PLEOSDRAFT_1080027 – Carbohydrate-binding module family 13 protein, Pleurotus ostreatus

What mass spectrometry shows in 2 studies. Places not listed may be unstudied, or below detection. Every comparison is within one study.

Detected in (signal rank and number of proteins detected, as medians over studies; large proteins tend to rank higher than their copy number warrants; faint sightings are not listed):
  cultured cells | rank 140 of 3500 (2 studies, 74 to 200)

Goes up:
  70% glucose/30% xylose vs glucose only as carbon source — Pleurotus ostreatus mycelium grown in submerged culture — 2.2-fold (n=2)
  30% glucose/70% xylose vs glucose only as carbon source — Pleurotus ostreatus mycelium grown in submerged culture — 2.4-fold (n=2)